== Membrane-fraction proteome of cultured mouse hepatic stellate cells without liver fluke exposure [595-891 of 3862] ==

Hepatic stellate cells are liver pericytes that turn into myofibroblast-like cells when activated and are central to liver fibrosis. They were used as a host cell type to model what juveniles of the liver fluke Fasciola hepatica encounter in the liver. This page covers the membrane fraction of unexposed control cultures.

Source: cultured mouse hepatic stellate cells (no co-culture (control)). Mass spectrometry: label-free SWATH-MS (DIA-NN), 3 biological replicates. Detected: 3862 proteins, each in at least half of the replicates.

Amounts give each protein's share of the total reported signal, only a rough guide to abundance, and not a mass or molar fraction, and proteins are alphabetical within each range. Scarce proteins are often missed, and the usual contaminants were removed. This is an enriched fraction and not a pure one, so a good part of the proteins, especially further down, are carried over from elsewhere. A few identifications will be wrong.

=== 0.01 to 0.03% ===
gene	description	usual location
Aaas	Aladin	nucleus and nuclear pore complex
Acaa1a	3-ketoacyl-CoA thiolase A, peroxisomal	peroxisome
Acaa2	3-ketoacyl-CoA thiolase, mitochondrial	mitochondrion
Acads	Short-chain specific acyl-CoA dehydrogenase, mitochondrial	mitochondrion
Acadsb	Short/branched chain specific acyl-CoA dehydrogenase, mitochondrial	mitochondrion
Acin1	Apoptotic chromatin condensation inducer in the nucleus	nucleus and nucleoplasm
Acp2	Lysosomal acid phosphatase	lysosome
Acsf2	Medium-chain acyl-CoA ligase ACSF2, mitochondrial	mitochondrion
Actn4	Alpha-actinin-4	nucleus and cytoplasm
Actr3	Actin-related protein 3	cytoplasm and cytoskeleton
Aldh7a1	Alpha-aminoadipic semialdehyde dehydrogenase	cytoplasm and cytosol
Anxa3	Annexin A3	
Ap1b1/Ap2b1	AP-1 complex subunit beta-1	cytoplasmic vesicle and clathrin-coated vesicle membrane
Apmap	Adipocyte plasma membrane-associated protein	membrane
Arhgdia	Rho GDP-dissociation inhibitor 1	cytoplasm
Arpc1b	Actin-related protein 2/3 complex subunit 1B	cytoplasm and cytoskeleton
Asah1	Acid ceramidase	lysosome and secreted
Atp1b1	Sodium/potassium-transporting ATPase subunit beta-1	cell membrane and apical cell membrane
Atp2b1	Plasma membrane calcium-transporting ATPase 1	cell membrane and basolateral cell membrane
Atp5mk	ATP synthase F(0) complex subunit k, mitochondrial	mitochondrion
Atp6ap1	V-type proton ATPase subunit S1	endoplasmic reticulum and cytoplasmic vesicle
Atp6v1b2	V-type proton ATPase subunit B, brain isoform	apical cell membrane and melanosome
Atp6v1e1	V-type proton ATPase subunit E 1	apical cell membrane and cytoplasmic vesicle
B2m	Beta-2-microglobulin	secreted
Bak1	Bcl-2 homologous antagonist/killer	mitochondrion
Baz2a	Bromodomain adjacent to zinc finger domain protein 2A	nucleus and nucleolus
Bcap31	B-cell receptor-associated protein 31	endoplasmic reticulum
Bcat2	Branched-chain-amino-acid aminotransferase, mitochondrial	mitochondrion
Bgn	Biglycan	secreted and extracellular space
Bzw1	eIF5-mimic protein 2	
Calm1/Calm2/Calm3	Calmodulin-1	cytoplasm and cytoskeleton
Caprin1	Caprin-1	cytoplasm and cytoplasmic ribonucleoprotein granule
Cbx3	Chromobox protein homolog 3	nucleus
Ccar1	Cell division cycle and apoptosis regulator protein 1	cytoplasm and perinuclear region
Ccn2	CCN family member 2	secreted and extracellular space
Cdc5l	Cell division cycle 5-like protein	nucleus and cytoplasm
Cdipt	CDP-diacylglycerol--inositol 3-phosphatidyltransferase	endoplasmic reticulum and cell membrane
Cfl1	Cofilin-1	nucleus and cytoplasm
Clic1	Chloride intracellular channel protein 1	nucleus and cytoplasm
Clptm1	Putative lipid scramblase CLPTM1	membrane
Clpx	ATP-dependent clpX-like chaperone, mitochondrial	mitochondrion
Clta	Clathrin light chain A	cytoplasmic vesicle membrane and membrane
Cnn3	Calponin-3	
Col6a1	Collagen alpha-1(VI) chain	secreted and extracellular space
Colgalt1	Procollagen galactosyltransferase 1	endoplasmic reticulum
Comt	Catechol O-methyltransferase	cytoplasm and cell membrane
Cpox	Oxygen-dependent coproporphyrinogen-III oxidase, mitochondrial	mitochondrion
Csnk2b	Casein kinase II subunit beta	nucleus
Ctnnb1	Catenin beta-1	cytoplasm and nucleus
Ctsb	Cathepsin B	lysosome and melanosome
Ctsz	Cathepsin Z	lysosome
Cul3	Cullin-3	nucleus and Golgi
Cyb5r1	NADH-cytochrome b5 reductase 1	membrane
Cybc1	Cytochrome b-245 chaperone 1	endoplasmic reticulum
Dad1	Dolichyl-diphosphooligosaccharide--protein glycosyltransferase subunit DAD1	endoplasmic reticulum
Dap3	Small ribosomal subunit protein mS29	mitochondrion
Dars1	Aspartate--tRNA ligase, cytoplasmic	cytoplasm
Dctn2	Dynactin subunit 2	cytoplasm and cytoskeleton
Ddb1	DNA damage-binding protein 1	cytoplasm and nucleus
Ddr2	Discoidin domain-containing receptor 2	cell membrane
Ddx1	ATP-dependent RNA helicase DDX1	nucleus and cytoplasm
Ddx17	Probable ATP-dependent RNA helicase DDX17	nucleus and nucleolus
Ddx23	Probable ATP-dependent RNA helicase DDX23	
Ddx27	Probable ATP-dependent RNA helicase DDX27	nucleus and nucleolus
Ddx3x	ATP-dependent RNA helicase DDX3X	cell membrane and nucleus
Decr1	2,4-dienoyl-CoA reductase [(3E)-enoyl-CoA-producing], mitochondrial	mitochondrion
Dek	Protein DEK	nucleus
Dnaja3	DnaJ homolog subfamily A member 3, mitochondrial	mitochondrion and cytoplasm
Dnajb11	DnaJ homolog subfamily B member 11	endoplasmic reticulum
Dnajc3	DnaJ homolog subfamily C member 3	endoplasmic reticulum
Dnajc7	DnaJ homolog subfamily C member 7	cytoplasm and nucleus
Dsp	Desmoplakin	cell junction and desmosome
Eif2s1	Eukaryotic translation initiation factor 2 subunit 1	cytoplasm and stress granule
Eif2s3x	Eukaryotic translation initiation factor 2 subunit 3, X-linked	cytoplasm and cytosol
Eif3a	Eukaryotic translation initiation factor 3 subunit A	cytoplasm and cytoskeleton
Eif3e	Eukaryotic translation initiation factor 3 subunit E	cytoplasm and nucleus
Eif4b	Eukaryotic translation initiation factor 4B	
Emd	Emerin	nucleus
Entpd5	Ectonucleoside triphosphate diphosphohydrolase 5	endoplasmic reticulum and secreted
Epha2	Ephrin type-A receptor 2	cell membrane and cell projection
Ero1a	ERO1-like protein alpha	endoplasmic reticulum and Golgi
Etfdh	Electron transfer flavoprotein-ubiquinone oxidoreductase, mitochondrial	mitochondrion
F11r	Junctional adhesion molecule A	cell junction and tight junction
Faf2	FAS-associated factor 2	cytoplasm and lipid droplet
Fscn1	Fascin	cytoplasm and cytosol
Ftsj3	pre-rRNA 2'-O-ribose RNA methyltransferase FTSJ3	nucleus and nucleolus
Fubp1	Far upstream element-binding protein 1	nucleus
Fxr1	RNA-binding protein FXR1	cytoplasm and cytoplasmic ribonucleoprotein granule
Fyn/Yes1	Tyrosine-protein kinase Fyn	cytoplasm and nucleus
Gaa	Lysosomal alpha-glucosidase	lysosome
Gcat	2-amino-3-ketobutyrate coenzyme A ligase, mitochondrial	mitochondrion and nucleus
Get3	ATPase GET3	cytoplasm and endoplasmic reticulum
Gnaq	Guanine nucleotide-binding protein G(q) subunit alpha	cell membrane and Golgi
Gns	N-acetylglucosamine-6-sulfatase	lysosome
Gsn	Gelsolin	cytoplasm and cytoskeleton
H1-5	Histone H1.5	nucleus and chromosome
H2ac4/H2ac6/H2ac7/…	Histone H2A type 1-B	nucleus and chromosome
H6pd	GDH/6PGL endoplasmic bifunctional protein	endoplasmic reticulum
Hnrnpa0	Heterogeneous nuclear ribonucleoprotein A0	nucleus
Hnrnph1	Heterogeneous nuclear ribonucleoprotein H	nucleus and nucleoplasm
Hspa4	Heat shock 70 kDa protein 4	cytoplasm
Ier3ip1	Immediate early response 3-interacting protein 1	endoplasmic reticulum
Igf2r	Cation-independent mannose-6-phosphate receptor	Golgi and endosome membrane
Iqgap1	Ras GTPase-activating-like protein IQGAP1	cell membrane and nucleus
Itgav	Integrin alpha-V	cell membrane and cell junction
Jup	Junction plakoglobin	cell junction and adherens junction
Kdm1a	Lysine-specific histone demethylase 1A	nucleus and chromosome
Lamc1	Laminin subunit gamma-1	secreted and extracellular space
Ldlr	Low-density lipoprotein receptor	cell membrane and membrane
Lgals3	Galectin-3	cytoplasm and nucleus
Lima1	LIM domain and actin-binding protein 1	cytoplasm and cell junction
Lnpep	Leucyl-cystinyl aminopeptidase	cell membrane and endomembrane system
Lnpk	Endoplasmic reticulum junction formation protein lunapark	endoplasmic reticulum
Lsm3	U6 snRNA-associated Sm-like protein LSm3	nucleus
Macf1	Microtubule-actin cross-linking factor 1, isoforms 1/2/3/4	cytoplasm and cytoskeleton
Magoh/Magohb	Protein mago nashi homolog	nucleus and cytoplasm
Map1lc3a/Map1lc3b	Microtubule-associated protein 1 light chain 3 alpha	endomembrane system and cytoplasmic vesicle
Me2	NAD-dependent malic enzyme, mitochondrial	mitochondrion
Mfge8	Lactadherin	membrane and secreted
Mrpl11	Large ribosomal subunit protein uL11m	mitochondrion
Mrpl3	Large ribosomal subunit protein uL3m	mitochondrion
Mrpl38	Large ribosomal subunit protein mL38	mitochondrion
Mrpl53	Large ribosomal subunit protein mL53	mitochondrion
Mrps15	Small ribosomal subunit protein uS15m	mitochondrion
Mrps16	Small ribosomal subunit protein bS16m	mitochondrion
Mrps17	Small ribosomal subunit protein uS17m	mitochondrion
Mrps23	Small ribosomal subunit protein mS23	mitochondrion
Mrps24	Small ribosomal subunit protein uS3m	mitochondrion
Mrps26	Small ribosomal subunit protein mS26	mitochondrion
Mrps27	Small ribosomal subunit protein mS27	cytoplasm and mitochondrion
Mrps28	Small ribosomal subunit protein bS1m	mitochondrion
Mrps6	Small ribosomal subunit protein bS6m	mitochondrion
Mrto4	mRNA turnover protein 4 homolog	nucleus and nucleolus
Mta2	Metastasis-associated protein MTA2	nucleus
Mtarc2	Mitochondrial amidoxime reducing component 2	mitochondrion and peroxisome
Mthfd1	C-1-tetrahydrofolate synthase, cytoplasmic	cytoplasm
Mtrex	Exosome RNA helicase MTR4	nucleus and nucleoplasm
Napa	Alpha-soluble NSF attachment protein	cell membrane
Nars1	Asparagine--tRNA ligase, cytoplasmic	cytoplasm
Ncln	BOS complex subunit NCLN	endoplasmic reticulum
Ndufa10	NADH dehydrogenase [ubiquinone] 1 alpha subcomplex subunit 10, mitochondrial	mitochondrion
Ndufa13	NADH dehydrogenase [ubiquinone] 1 alpha subcomplex subunit 13	mitochondrion and nucleus
Ndufa5	NADH dehydrogenase [ubiquinone] 1 alpha subcomplex subunit 5	mitochondrion
Ndufaf2	NADH dehydrogenase [ubiquinone] 1 alpha subcomplex assembly factor 2	mitochondrion
Ndufs1	NADH-ubiquinone oxidoreductase 75 kDa subunit, mitochondrial	mitochondrion
Ndufs2	NADH dehydrogenase [ubiquinone] iron-sulfur protein 2, mitochondrial	mitochondrion
Nectin2	Nectin-2	cell membrane
Nenf	Neudesin	secreted and extracellular space
Nexn	Nexilin	cytoplasm and cytoskeleton
Nln	Neurolysin, mitochondrial	mitochondrion and cytoplasm
Nme2	Nucleoside diphosphate kinase B	cytoplasm and cell projection
Noc2l	Nucleolar complex protein 2 homolog	nucleus and nucleoplasm
Nop10	H/ACA ribonucleoprotein complex subunit 3	nucleus and nucleolus
Nop2	28S rRNA (cytosine-C(5))-methyltransferase	nucleus and nucleolus
Npm3	Nucleoplasmin-3	nucleus and nucleolus
Nt5dc3	5'-nucleotidase domain-containing protein 3	
Nucb1	Nucleobindin-1	Golgi and cytoplasm
Nup43	Nucleoporin Nup43	chromosome and centromere
Ociad1	OCIA domain-containing protein 1	endosome
P3h1	Prolyl 3-hydroxylase 1	endoplasmic reticulum and secreted
Pabpn1	Polyadenylate-binding protein 2	cytoplasm and nucleus
Paics	Bifunctional phosphoribosylaminoimidazole carboxylase/phosphoribosylaminoimidazole succinocarboxamide synthetase	
Palm	Paralemmin-1	cell membrane and cell projection
Pcyox1	Prenylcysteine oxidase 1	lysosome
Pdhx	Pyruvate dehydrogenase protein X component, mitochondrial	mitochondrion
Pdpn	Podoplanin	membrane and cell projection
Pes1	Pescadillo homolog	nucleus and nucleolus
Pgd	6-phosphogluconate dehydrogenase, decarboxylating	cytoplasm
Phf5a	PHD finger-like domain-containing protein 5A	nucleus
Phgdh	D-3-phosphoglycerate dehydrogenase	
Pitrm1	Presequence protease, mitochondrial	mitochondrion
Pld3	5'-3' exonuclease PLD3	endoplasmic reticulum and lysosome
Plin3	Perilipin-3	lipid droplet and endosome membrane
Plod1	Procollagen-lysine,2-oxoglutarate 5-dioxygenase 1	rough endoplasmic reticulum membrane
Plpp1	Phospholipid phosphatase 1	cell membrane and apical cell membrane
Plscr3	Phospholipid scramblase 3	mitochondrion and nucleus
Pmpca	Mitochondrial-processing peptidase subunit alpha	mitochondrion
Pofut2	GDP-fucose protein O-fucosyltransferase 2	endoplasmic reticulum and Golgi
Poldip2	Polymerase delta-interacting protein 2	mitochondrion and nucleus
Ppig	Peptidyl-prolyl cis-trans isomerase G	nucleus
Ppp1ca/Ppp1cb/Ppp1cc	Serine/threonine-protein phosphatase PP1-alpha catalytic subunit	cytoplasm and nucleus
Ppp2cb	Serine/threonine-protein phosphatase 2A catalytic subunit beta isoform	cytoplasm and nucleus
Praf2	PRA1 family protein 2	endosome membrane
Prdx2	Peroxiredoxin-2	cytoplasm
Prkar1a	cAMP-dependent protein kinase type I-alpha regulatory subunit	cell membrane
Prpf3	U4/U6 small nuclear ribonucleoprotein Prp3	nucleus
Prpf31	U4/U6 small nuclear ribonucleoprotein Prp31	nucleus and cajal body
Psat1	Phosphoserine aminotransferase	
Psma1	Proteasome subunit alpha type-1	cytoplasm and nucleus
Psma4	Proteasome subunit alpha type-4	cytoplasm and nucleus
Psma7	Proteasome subunit alpha type-7	cytoplasm and nucleus
Psmb1	Proteasome subunit beta type-1	cytoplasm and nucleus
Ptcd3	Small ribosomal subunit protein mS39	mitochondrion
Puf60	Poly(U)-binding-splicing factor PUF60	nucleus
Qki	KH domain-containing RNA-binding protein QKI	cytoplasm and nucleus
Rab23	Ras-related protein Rab-23	cell membrane and cytoplasm
Rab8b	Ras-related protein Rab-8B	cell membrane and cytoplasmic vesicle
Ranbp2	E3 SUMO-protein ligase RanBP2	nucleus and nuclear pore complex
Rbbp7	Histone-binding protein RBBP7	nucleus
Rbm25	RNA-binding protein 25	nucleus and cytoplasm
Rbmxl1	RNA binding motif protein, X-linked-like-1	nucleus
Rcn1	Reticulocalbin-1	endoplasmic reticulum
Rdh11	Retinol dehydrogenase 11	endoplasmic reticulum
Reep5	Receptor expression-enhancing protein	
Rpl29	Large ribosomal subunit protein eL29	cytoplasm
Rpl32	Large ribosomal subunit protein eL32	cytoplasm
Rpl39	Large ribosomal subunit protein eL39	cytoplasm
Rpl9	Large ribosomal subunit protein uL6	cytoplasm
Rps10	Small ribosomal subunit protein eS10	cytoplasm and nucleus
Rps17	Small ribosomal subunit protein eS17	cytoplasm and nucleus
Rps23	Small ribosomal subunit protein uS12	cytoplasm and cytosol
Rps27/Rps27l	Small ribosomal subunit protein eS27	cytoplasm and nucleus
Rps29	Small ribosomal subunit protein uS14	cytoplasm and cytosol
Rps5	Small ribosomal subunit protein uS7	cytoplasm and nucleus
Rraga	Ras-related GTP-binding protein A	cytoplasm and nucleus
Rras	Ras-related protein R-Ras	cell membrane
Rras2	Ras-related protein R-Ras2	cell membrane and Golgi
Rsl1d1	Ribosomal L1 domain-containing protein 1	nucleus and nucleolus
Rtcb	RNA-splicing ligase RtcB homolog	nucleus and cytoplasm
Ruvbl1	RuvB-like 1	nucleus and nucleoplasm
Ruvbl2	RuvB-like 2	nucleus and nucleoplasm
S100a10	Protein S100-A10	
Sap18	Histone deacetylase complex subunit SAP18	nucleus and cytoplasm
Scrib	Protein scribble homolog	cell membrane and cell junction
Sec11a	Signal peptidase complex catalytic subunit SEC11A	endoplasmic reticulum
Sec22b	Vesicle-trafficking protein SEC22b	endoplasmic reticulum and Golgi
Sec63	Translocation protein SEC63 homolog	endoplasmic reticulum
Septin2	Septin-2	cytoplasm and cytoskeleton
Sf1	Splicing factor 1	nucleus
Sf3a1	Splicing factor 3A subunit 1	nucleus
Sf3a2	Splicing factor 3A subunit 2	nucleus
Sf3b6	Splicing factor 3B subunit 6	nucleus
Sgpl1	Sphingosine-1-phosphate lyase 1	endoplasmic reticulum
Sh3gl1	Endophilin-A2	cytoplasm and early endosome membrane
Sigmar1	Sigma non-opioid intracellular receptor 1	nucleus and cytoplasmic vesicle
Slc16a1	Monocarboxylate transporter 1	cell membrane and basolateral cell membrane
Slc25a10	Mitochondrial dicarboxylate carrier	mitochondrion
Slc25a12	Electrogenic aspartate/glutamate antiporter SLC25A12, mitochondrial	mitochondrion
Slc25a24	Mitochondrial adenyl nucleotide antiporter SLC25A24	mitochondrion
Slc6a6	Sodium- and chloride-dependent taurine transporter	cell membrane
Slc7a1	High affinity cationic amino acid transporter 1	cell membrane
Slirp	SRA stem-loop-interacting RNA-binding protein, mitochondrial	mitochondrion and nucleus
Snrnp40	U5 small nuclear ribonucleoprotein 40 kDa protein	nucleus
Snrpa	U1 small nuclear ribonucleoprotein A	nucleus
Snx3	Sorting nexin-3	early endosome and cytoplasmic vesicle
Sparc	SPARC	secreted and extracellular space
Spryd4	SPRY domain-containing protein 4	
Sqstm1	Sequestosome-1	cytoplasmic vesicle and autophagosome
Srsf5	Serine/arginine-rich splicing factor 5	nucleus
Srsf9	Serine/arginine-rich splicing factor 9	nucleus
Stip1	Stress-induced-phosphoprotein 1	cytoplasm and nucleus
Stoml2	Stomatin-like protein 2, mitochondrial	cell membrane and mitochondrion
Stx7	Syntaxin-7	early endosome membrane
Suclg2	Succinate--CoA ligase [GDP-forming] subunit beta, mitochondrial	mitochondrion
Tcof1	Treacle protein	nucleus and nucleolus
Tecr	Very-long-chain enoyl-CoA reductase	endoplasmic reticulum
Thbs1	Thrombospondin-1	secreted and cell surface
Thrap3	Thyroid hormone receptor-associated protein 3	nucleus and nucleoplasm
Thy1	Thy-1 membrane glycoprotein	cell membrane
Timm44	Mitochondrial import inner membrane translocase subunit TIM44	mitochondrion
Timm9	Mitochondrial import inner membrane translocase subunit Tim9	mitochondrion
Tm9sf2	Transmembrane 9 superfamily member 2	endosome membrane and Golgi
Tm9sf3	Transmembrane 9 superfamily member 3	membrane
Tm9sf4	Transmembrane 9 superfamily member 4	membrane and Golgi
Tmed7	Transmembrane emp24 domain-containing protein 7	
Tmem167a	Protein kish-A	Golgi
Tmem263	Transmembrane protein 263	membrane
Tmem33	Transmembrane protein 33	endoplasmic reticulum and melanosome
Tmem70	Transmembrane protein 70, mitochondrial	mitochondrion
Tmpo	Lamina-associated polypeptide 2, isoforms beta/delta/epsilon/gamma	nucleus and chromosome
Tmx1	Thioredoxin-related transmembrane protein 1	endoplasmic reticulum and mitochondrion
Tomm20	Mitochondrial import receptor subunit TOM20 homolog	mitochondrion
Tor1aip1	Torsin-1A-interacting protein 1	nucleus
Tor1aip2	Torsin-1A-interacting protein 2	endoplasmic reticulum and nucleus
Tor1b	Torsin-1B	endoplasmic reticulum and nucleus
Tp53	Cellular tumor antigen p53	cytoplasm and nucleus
Tpd52l2	Tumor protein D54	
Tpi1	Triosephosphate isomerase	cytoplasm
Tra2a	Transformer-2 protein homolog alpha	nucleus
Tra2b	Transformer-2 protein homolog beta	nucleus
transcript=augustus_masked-scaffold10x_269_pilon-processed-gene-0.18-mRNA-1		
transcript=maker-scaffold10x_1074_pilon-snap-gene-0.107-mRNA-1		
Txn	Thioredoxin	nucleus and cytoplasm
Ube2i	SUMO-conjugating enzyme UBC9	nucleus and cytoplasm
Ube2j1	Ubiquitin-conjugating enzyme E2 J1	endoplasmic reticulum
Ube2n	Ubiquitin-conjugating enzyme E2 N	nucleus and cytoplasm
Uqcrc2	Cytochrome b-c1 complex subunit 2, mitochondrial	mitochondrion
Vamp3	Vesicle-associated membrane protein 3	early endosome membrane and recycling endosome membrane
Vapb	Vesicle-associated membrane protein-associated protein B	endoplasmic reticulum
Vcl	Vinculin	cell membrane and cell junction
Vdac3	Non-selective voltage-gated ion channel VDAC3	mitochondrion and membrane
Vps35	Vacuolar protein sorting-associated protein 35	cytoplasm and membrane
Wdr1	WD repeat-containing protein 1	cytoplasm and cytoskeleton
Wdr18	WD repeat-containing protein 18	nucleus and nucleolus
Ybx1	Y-box-binding protein 1	cytoplasm and nucleus
Ywhae	14-3-3 protein epsilon	nucleus and cytoplasm
Ywhaz	14-3-3 protein zeta/delta	cytoplasm and melanosome